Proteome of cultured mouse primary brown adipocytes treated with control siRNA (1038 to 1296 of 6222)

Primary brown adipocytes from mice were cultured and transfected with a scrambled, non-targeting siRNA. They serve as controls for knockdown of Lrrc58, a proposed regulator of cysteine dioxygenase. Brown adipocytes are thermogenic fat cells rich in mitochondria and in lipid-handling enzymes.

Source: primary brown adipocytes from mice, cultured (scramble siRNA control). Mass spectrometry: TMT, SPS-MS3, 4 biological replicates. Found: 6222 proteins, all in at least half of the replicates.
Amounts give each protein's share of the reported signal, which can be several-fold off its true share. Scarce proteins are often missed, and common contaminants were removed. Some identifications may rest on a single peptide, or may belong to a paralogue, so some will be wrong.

Elongator complex protein 2 (Elp2): 0.025%; Aldose reductase-related protein 2 (Akr1b8): 0.025%; Tyrosine-protein kinase BAZ1B (Baz1b): 0.025%; Scaffold attachment factor B2 (Safb2): 0.025%; V-type proton ATPase subunit E 1 (Atp6v1e1): 0.025%; RNA transcription, translation and transport factor protein (RTRAF): 0.025%; DmX-like protein 1 (Dmxl1): 0.025%; Protein arginine N-methyltransferase 1 (Prmt1): 0.025%; VPS35 endosomal protein-sorting factor-like (Vps35l): 0.025%; Peptidyl-prolyl cis-trans isomerase FKBP8 (Fkbp8): 0.025%; Dynactin subunit 4 (Dctn4): 0.025%; Elongation factor 1-beta (Eef1b): 0.025%; SUMO-activating enzyme subunit 1 (Sae1): 0.025%; Amyloid-like protein 2 (Aplp2): 0.025%; Far upstream element-binding protein 1 (Fubp1): 0.025%; 3-oxoacyl-[acyl-carrier-protein] synthase, mitochondrial (Oxsm): 0.025%; Scaffold attachment factor B1 (Safb): 0.025%; Carbonic anhydrase 2 (Ca2): 0.025%; Nuclear pore complex protein Nup153 (Nup153): 0.025%; Tubulin beta-6 chain (Tubb6): 0.025%.
Serine/threonine-protein kinase MRCK alpha (Cdc42bpa): 0.025%; Synapse-associated protein 1 (Syap1): 0.025%; Peptidyl-prolyl cis-trans isomerase B (Ppib): 0.025%; AMP deaminase 3 (Ampd3): 0.025%; Proteasome subunit alpha type-3 (Psma3): 0.025%; Proteasome subunit alpha type-7 (Psma7): 0.025%; Receptor-interacting serine/threonine-protein kinase 1 (Ripk1): 0.025%; Mesencephalic astrocyte-derived neurotrophic factor (Manf): 0.025%; Histone-binding protein RBBP7 (Rbbp7): 0.025%; Complement component 1 Q subcomponent-binding protein, mitochondrial (C1qbp): 0.025%; Eukaryotic translation initiation factor 2 subunit 1 (Eif2s1): 0.025%; Cullin-1 (Cul1): 0.025%; Ethanolamine-phosphate cytidylyltransferase (Pcyt2): 0.025%; Protein argonaute-2 (Ago2): 0.025%; TFG protein (Tfg): 0.025%; Large proline-rich protein BAG6 (Bag6): 0.025%; Alpha-mannosidase 2 (Man2a1): 0.025%; Pericentriolar material 1 protein (Pcm1): 0.025%; Histone-arginine methyltransferase CARM1 (Carm1): 0.025%; Transportin-1 (Tnpo1): 0.025%.
Protein phosphatase 1G (Ppm1g): 0.025%; Lipoyl amidotransferase LIPT1, mitochondrial (Lipt1): 0.025%; 26S proteasome non-ATPase regulatory subunit 6 (Psmd6): 0.025%; Inosine-5'-monophosphate dehydrogenase 2 (Impdh2): 0.025%; Protein phosphatase 1 regulatory subunit 12A (Ppp1r12a): 0.025%; 2-oxoisovalerate dehydrogenase subunit beta, mitochondrial (Bckdhb): 0.025%; Transmembrane emp24 domain-containing protein 10 (Tmed10): 0.025%; Mitofusin-1 (Mfn1): 0.025%; Golgin subfamily A member 5 (Golga5): 0.025%; Thioredoxin-dependent peroxide reductase, mitochondrial (Prdx3): 0.025%; Cytoplasmic dynein 1 intermediate chain 2 (Dync1i2): 0.025%; Signal recognition particle receptor subunit alpha (Srpra): 0.025%; La-related protein 4 (Larp4): 0.025%; La-related protein 1 (Larp1): 0.025%; Beta-catenin-like protein 1 (Ctnnbl1): 0.025%; Antiviral innate immune response receptor RIG-I (Rigi): 0.025%; Alpha-methylacyl-CoA racemase (Amacr): 0.024%; Creatine kinase B-type (Ckb): 0.024%; Myosin-11 (Myh11): 0.024%; Dystroglycan 1 (Dag1): 0.024%.
Exocyst complex component 3 (Exoc3): 0.024%; RAD50-interacting protein 1 (Rint1): 0.024%; PALM2-AKAP2 fusion protein (Pakap): 0.024%; Mitochondrial glutamate carrier 1 (Slc25a22): 0.024%; Serine/threonine-protein kinase PAK 2 (Pak2): 0.024%; Long-chain fatty acid transport protein 4 (Slc27a4): 0.024%; 5-aminolevulinate synthase, non-specific, mitochondrial (Alas1): 0.024%; Optineurin (Optn): 0.024%; Ubiquitin-conjugating enzyme E2 G1 (Ube2g1): 0.024%; Protein disulfide isomerase Creld1 (Creld1): 0.024%; U1 small nuclear ribonucleoprotein 70 kDa (Snrnp70): 0.024%; Glutamyl-tRNA(Gln) amidotransferase subunit A, mitochondrial (Qrsl1): 0.024%; 26S proteasome non-ATPase regulatory subunit 4 (Psmd4): 0.024%; Poly(rC)-binding protein 2 (Pcbp2): 0.024%; Phosphopentomutase (Pgm2): 0.024%; WD40 repeat-containing protein SMU1 (Smu1): 0.024%; Glutathione S-transferase Mu 5 (Gstm5): 0.024%; Septin-2 (Septin2): 0.024%; Phosphatidylinositol transfer protein alpha isoform (Pitpna): 0.024%; Exocyst complex component 7 (Exoc7): 0.024%.
Damage-control phosphatase ARMT1 (Armt1): 0.024%; Gamma-soluble NSF attachment protein (Napg): 0.024%; Glycerol-3-phosphate dehydrogenase 1-like protein (Gpd1l): 0.024%; Catenin delta-1 (Ctnnd1): 0.024%; Mitochondrial import inner membrane translocase subunit Tim10 (Timm10): 0.024%; Protein phosphatase 1 regulatory subunit 7 (Ppp1r7): 0.024%; Large ribosomal subunit protein eL13 (Rpl13): 0.024%; S-phase kinase-associated protein 1 (Skp1): 0.024%; STE20-like serine/threonine-protein kinase (Slk): 0.024%; Alpha-2-macroglobulin receptor-associated protein (Lrpap1): 0.024%; Eukaryotic translation initiation factor 3 subunit E (Eif3e): 0.024%; Peroxisomal membrane protein PEX14 (Pex14): 0.024%; Small ribosomal subunit protein uS8 (Rps15a): 0.024%; Flavin reductase (NADPH) (Blvrb): 0.024%; ATP-dependent RNA helicase SUPV3L1, mitochondrial (Supv3l1): 0.024%; ADP-ribosylhydrolase ARH1 (Adprh): 0.024%; Exportin-5 (Xpo5): 0.024%; Golgin subfamily A member 4 (Golga4): 0.024%; Rho GTPase-activating protein 1 (Arhgap1): 0.024%; Calcium/calmodulin-dependent protein kinase type 1 (Camk1): 0.024%.
CTP synthase 1 (Ctps1): 0.024%; Serine hydrolase-like protein (Serhl): 0.024%; DnaJ homolog subfamily C member 7 (Dnajc7): 0.024%; Large ribosomal subunit protein eL36 (Rpl36): 0.024%; Vacuolar protein-sorting-associated protein 36 (Vps36): 0.024%; Dual specificity mitogen-activated protein kinase kinase 1 (Map2k1): 0.024%; Large ribosomal subunit protein uL3m (Mrpl3): 0.024%; Sec24-related gene family, member D (S. cerevisiae) (Sec24d): 0.024%; Nischarin (Nisch): 0.024%; Proliferating cell nuclear antigen (Pcna): 0.024%; Geranylgeranyl transferase type-2 subunit alpha (Rabggta): 0.024%; Luc7-like protein 3 (Luc7l3): 0.024%; DnaJ homolog subfamily B member 11 (Dnajb11): 0.024%; Ufm1-specific protease 2 (Ufsp2): 0.024%; Nucleoside diphosphate kinase (Gm20390): 0.024%; Far upstream element-binding protein 2 (Khsrp): 0.023%; Guanine nucleotide-binding protein G(s) subunit alpha isoforms XLas (Gnas): 0.023%; Serine/threonine-protein phosphatase 2A 55 kDa regulatory subunit B delta isoform (Ppp2r2d): 0.023%; Protein FAM114A2 (Fam114a2): 0.023%; Calcium-binding protein 39 (Cab39): 0.023%.
Alpha-centractin (Actr1a): 0.023%; Glypican-4 (Gpc4): 0.023%; Monocarboxylate transporter 1 (Slc16a1): 0.023%; Mitochondrial potassium channel (Ccdc51): 0.023%; Proteasome subunit alpha type-6 (Psma6): 0.023%; Heme A synthase COX15 (Cox15): 0.023%; Peroxisomal acyl-coenzyme A oxidase 3 (Acox3): 0.023%; Leucyl-cystinyl aminopeptidase (Lnpep): 0.023%; Eukaryotic translation initiation factor 3 subunit G (Eif3g): 0.023%; Large ribosomal subunit protein mL39 (Mrpl39): 0.023%; Insulin-like growth factor 2 mRNA-binding protein 3 (Igf2bp3): 0.023%; Mitochondrial-processing peptidase subunit alpha (Pmpca): 0.023%; Protein HTATIP2 (Htatip2): 0.023%; Zinc finger CCCH domain-containing protein 11A (Zc3h11a): 0.023%; Proteasome subunit alpha type-5 (Psma5): 0.023%; Multifunctional procollagen lysine hydroxylase and glycosyltransferase LH3 (Plod3): 0.023%; Large ribosomal subunit protein eL31 (Rpl31): 0.023%; IST1 homolog (Ist1): 0.023%; 14-3-3 protein eta (Ywhah): 0.023%; O-phosphoseryl-tRNA(Sec) selenium transferase (Sepsecs): 0.023%.
Coatomer subunit gamma-2 (Copg2): 0.023%; DnaJ homolog subfamily A member 3, mitochondrial (Dnaja3): 0.023%; Integrin alpha-5 (Itga5): 0.023%; Heat shock 70 kDa protein 1B (Hspa1b): 0.023%; Adenosine kinase (Adk): 0.023%; Rho guanine nucleotide exchange factor 12 (Arhgef12): 0.023%; Signal transducer and activator of transcription 3 (Stat3): 0.023%; Calcium homeostasis endoplasmic reticulum protein (Cherp): 0.023%; Centrosomal protein of 170 kDa (Cep170): 0.023%; Fibulin-2 (Fbln2): 0.023%; Coronin-1C (Coro1c): 0.023%; RNA cytidine acetyltransferase (Nat10): 0.023%; Cytoplasmic dynein 1 light intermediate chain 2 (Dync1li2): 0.023%; Adapter molecule crk (Crk): 0.023%; Isovaleryl-CoA dehydrogenase, mitochondrial (Ivd): 0.023%; Protein diaphanous homolog 1 (Diaph1): 0.023%; ADP-ribosylation factor-like protein 8B (Arl8b): 0.023%; Clathrin interactor 1 (Clint1): 0.023%; Poly(rC)-binding protein 1 (Pcbp1): 0.023%; Guanine nucleotide-exchange factor SEC12 (Preb): 0.023%.
Ribonuclease inhibitor (Rnh1): 0.023%; Elongation factor-like GTPase 1 (Efl1): 0.023%; Endoplasmic reticulum lectin 1 (Erlec1): 0.023%; Serine/threonine-protein phosphatase 6 regulatory ankyrin repeat subunit B (Ankrd44): 0.023%; Stomatin-like protein 2, mitochondrial (Stoml2): 0.023%; Triokinase/FMN cyclase (Tkfc): 0.023%; ADP-ribosylation factor GTPase-activating protein 3 (Arfgap3): 0.023%; Intersectin-1 (Itsn1): 0.023%; Metalloreductase STEAP4 (Steap4): 0.023%; Transcription factor BTF3 homolog 4 (Btf3l4): 0.023%; Oxysterol-binding protein-related protein 11 (Osbpl11): 0.023%; Coatomer subunit epsilon (Cope): 0.023%; ATP synthase peripheral stalk subunit OSCP, mitochondrial (Atp5po): 0.023%; Protein mono-ADP-ribosyltransferase PARP3 (Parp3): 0.023%; RNA-binding protein 14 (Rbm14): 0.023%; Isobutyryl-CoA dehydrogenase, mitochondrial (Acad8): 0.023%; Inhibitor of nuclear factor kappa-B kinase-interacting protein (Ikbip): 0.023%; Histone H1.4 (H1-4): 0.023%; Insulin receptor (Insr): 0.023%; Phosphatidylinositol 4-phosphate 3-kinase C2 domain-containing subunit alpha (Pik3c2a): 0.023%.
Cofilin-1 (Cfl1): 0.023%; Protein mono-ADP-ribosyltransferase PARP4 (Parp4): 0.023%; RNA-binding protein Ro60 (RO60): 0.023%; Protein kinase, cAMP dependent regulatory, type II alpha (Prkar2a): 0.022%; Heterogeneous nuclear ribonucleoprotein H2 (Hnrnph2): 0.022%; Serine--tRNA ligase, cytoplasmic (Sars1): 0.022%; Eukaryotic translation initiation factor 4 gamma 3 (Eif4g3): 0.022%; Oxidoreductase NAD-binding domain-containing protein 1 (Oxnad1): 0.022%; DnaJ homolog subfamily A member 1 (Dnaja1): 0.022%; ATPase GET3 (Get3): 0.022%; FYVE and coiled-coil domain-containing protein 1 (Fyco1): 0.022%; 2-hydroxyacyl-CoA lyase 2 (Ilvbl): 0.022%; SWI/SNF-related matrix-associated actin-dependent regulator of chromatin subfamily A member 4 (Smarca4): 0.022%; Golgi resident protein GCP60 (Acbd3): 0.022%; Ankyrin repeat and LEM domain-containing protein 2 (Ankle2): 0.022%; Vesicle-trafficking protein SEC22b (Sec22b): 0.022%; 26S proteasome non-ATPase regulatory subunit 5 (Psmd5): 0.022%; Actin-related protein 2/3 complex subunit 1B (Arpc1b): 0.022%; High mobility group protein B3 (Hmgb3): 0.022%; Eukaryotic translation initiation factor 3 subunit M (Eif3m): 0.022%.
Unconventional myosin-Ib (Myo1b): 0.022%; Heme oxygenase 2 (Hmox2): 0.022%; TBC1 domain family member 15 (Tbc1d15): 0.022%; Nuclear pore complex protein Nup160 (Nup160): 0.022%; Large ribosomal subunit protein eL14 (Rpl14): 0.022%; AP-1 complex subunit beta-1 (Ap1b1): 0.022%; Probable E3 ubiquitin-protein ligase HERC4 (Herc4): 0.022%; Y-box-binding protein 3 (Ybx3): 0.022%; Integrin alpha-1 (Itga1): 0.022%; Rho GTPase-activating protein 5 (Arhgap5): 0.022%; YLP motif-containing protein 1 (Ylpm1): 0.022%; Malonyl-CoA decarboxylase, mitochondrial (Mlycd): 0.022%; Heterogeneous nuclear ribonucleoprotein D0 (Hnrnpd): 0.022%; Flavin-containing monooxygenase 1 (Fmo1): 0.022%; Large ribosomal subunit protein uL30m (Mrpl30): 0.022%; DCN1-like protein 1 (Dcun1d1): 0.022%; E3 ubiquitin-protein ligase UBR3 (Ubr3): 0.022%; Pyrroline-5-carboxylate reductase 3 (Pycr3): 0.022%; Translational activator of cytochrome c oxidase 1 (Taco1): 0.022%; RNA-binding motif protein, X chromosome (Rbmx): 0.022%.
Ferroptosis suppressor protein 1 (Aifm2): 0.022%; Single-stranded DNA-binding protein, mitochondrial (Ssbp1): 0.022%; Eukaryotic initiation factor 4A-I (Eif4a1): 0.022%; Cyclin-dependent kinase 6 (Cdk6): 0.022%; S-formylglutathione hydrolase (Esd): 0.022%; Alpha-soluble NSF attachment protein (Napa): 0.022%; Mitochondrial dicarboxylate carrier (Slc25a10): 0.022%; Protein flightless-1 homolog (Flii): 0.022%; Beta-mannosidase (Manba): 0.022%; CCA tRNA nucleotidyltransferase 1, mitochondrial (Trnt1): 0.022%; Pumilio homolog 3 (Pum3): 0.022%; Ras GTPase-activating protein-binding protein 1 (G3bp1): 0.022%; LIM and senescent cell antigen-like-containing domain protein 1 (Lims1): 0.022%; Protein PRRC2A (Prrc2a): 0.022%; Tubulin alpha-4A chain (Tuba4a): 0.022%; Fragile X messenger ribonucleoprotein 1 (Fmr1): 0.022%; Peroxisomal ATPase PEX1 (Pex1): 0.022%; NHL repeat-containing protein 2 (Nhlrc2): 0.022%; Golgin subfamily A member 3 (Golga3): 0.022%; Golgi phosphoprotein 3 (Golph3): 0.022%.
Lysocardiolipin acyltransferase 1 (Lclat1): 0.022%; Proteasome activator complex subunit 2 (Psme2): 0.022%; ADP-sugar pyrophosphatase (Nudt5): 0.021%; Dehydrogenase/reductase SDR family member 11 (Dhrs11): 0.021%; Histone deacetylase 2 (Hdac2): 0.021%; Transportin-3 (Tnpo3): 0.021%; Signal transducer and activator of transcription 5A (Stat5a): 0.021%; Threonine--tRNA ligase 2, cytoplasmic (Tars3): 0.021%; Trans-1,2-dihydrobenzene-1,2-diol dehydrogenase (Dhdh): 0.021%; Receptor expression-enhancing protein (Reep5): 0.021%; Rab5 GDP/GTP exchange factor (Rabgef1): 0.021%; Guanine nucleotide-binding protein G(i) subunit alpha-2 (Gnai2): 0.021%; NADH dehydrogenase [ubiquinone] 1 beta subcomplex subunit 4 (Ndufb4): 0.021%; Cyclin-dependent kinase 5 (Cdk5): 0.021%; Calcium uniporter protein, mitochondrial (Mcu): 0.021%; Protein transport protein Sec23B (Sec23b): 0.021%; Protein kinase C and casein kinase substrate in neurons protein 2 (Pacsin2): 0.021%; G-rich sequence factor 1 (Grsf1): 0.021%; Probable cytosolic iron-sulfur protein assembly protein CIAO1 (Ciao1): 0.021%.